Title: orf19.5201.1 (ATP synthase F1 subunit epsilon) in Candida albicans [A0A1D8PD97]

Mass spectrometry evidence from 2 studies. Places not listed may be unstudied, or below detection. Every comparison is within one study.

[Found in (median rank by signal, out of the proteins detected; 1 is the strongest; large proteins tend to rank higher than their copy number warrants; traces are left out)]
cultured cells | #290 of 3300 (1 study)
bone marrow-derived macrophages (Mus musculus with Candida albicans) | #1800 of 9300 (1 study)

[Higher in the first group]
Candida albicans SC5314 cells | YNB-NAG vs YNB minimal medium | 1.7-fold (n=4)